== Rattus norvegicus Histone deacetylase (Hdac7) [Q99P96] ==

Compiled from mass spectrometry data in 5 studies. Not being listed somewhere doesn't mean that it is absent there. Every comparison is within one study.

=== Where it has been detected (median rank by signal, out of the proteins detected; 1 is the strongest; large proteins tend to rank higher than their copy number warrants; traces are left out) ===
bone marrow mesenchymal stromal cells; rank 2600 of 7300 (1 study)
thymus; rank 1900 of 3800 (1 study)
heart; rank 3700 of 6500 (2 studies, 3100 to 4300)

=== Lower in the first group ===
3 h after oleic acid vs before treatment [lung tissue of rats]: 1.6× (n=3)